# Tc00.1047053508307.150, Uncharacterized protein in Trypanosoma cruzi

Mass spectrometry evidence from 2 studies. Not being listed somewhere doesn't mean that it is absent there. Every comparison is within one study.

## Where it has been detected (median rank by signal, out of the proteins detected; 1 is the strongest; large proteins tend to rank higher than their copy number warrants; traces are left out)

  cultured cells; rank 550 of 1900 (1 study)
  cultured cells; rank 600 of 1900 (1 study)
  epimastigotes; rank 2300 of 7500 (1 study)
  amastigotes; rank 2000 of 4700 (1 study)
  trypomastigotes; rank 2100 of 3400 (1 study)